**chitinase (SORBI_3003G244600), Sorghum bicolor**

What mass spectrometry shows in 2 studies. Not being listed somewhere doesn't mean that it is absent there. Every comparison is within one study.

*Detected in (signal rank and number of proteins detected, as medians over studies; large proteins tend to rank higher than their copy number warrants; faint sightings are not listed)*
- seed  no. 3500 of 7800 (1 study)

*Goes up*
- developing seeds of Sorghum bicolor; 22 vs 12 days post anthesis, cultivar BTx623: 3.5× (n=3)
- developing seeds of Sorghum bicolor; 22 vs 12 days post anthesis, cultivar GJH1: 5× (n=3)
- developing seeds of Sorghum bicolor; GJH1 vs BTx623, both at 12 days post anthesis: 4.5× (n=3)
- developing seeds of Sorghum bicolor; GJH1 vs BTx623, both at 22 days post anthesis: 6.8× (n=3)
- proteins secreted into the medium of ICSB338 sorghum cell suspension cultures; heat stress (40 C, 72 h) vs control (27 C): 1.9× (n=3)